Gallus gallus PECAM1 (Uncharacterized protein)

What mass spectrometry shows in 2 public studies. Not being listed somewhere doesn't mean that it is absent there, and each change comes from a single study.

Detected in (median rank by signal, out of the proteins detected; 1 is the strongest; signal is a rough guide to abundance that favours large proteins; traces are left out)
* bursa of Fabricius (Gallus gallus with Reticuloendotheliosis virus) | rank 2800 of 5600 (1 study)

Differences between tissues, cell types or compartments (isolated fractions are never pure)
* migrasomes (collagen) vs cell body — Gallus gallus embryo cells — 4x higher (n=3)
* migrasomes (trypsin) vs cell body — Gallus gallus embryo cells — 3.2x higher (n=2)